ATPAF1 – ATP synthase mitochondrial F1 complex assembly factor 1, Bos taurus

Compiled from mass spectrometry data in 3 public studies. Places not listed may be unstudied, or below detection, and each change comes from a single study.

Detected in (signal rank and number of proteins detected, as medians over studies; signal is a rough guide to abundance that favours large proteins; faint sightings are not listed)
* kidney | rank 2100 of 5200 (1 study)
* submandibular gland | rank 2200 of 3100 (1 study)

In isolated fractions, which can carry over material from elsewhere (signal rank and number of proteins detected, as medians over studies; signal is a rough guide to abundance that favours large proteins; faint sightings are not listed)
* heart, mitochondria | rank 450 of 3500 (1 study)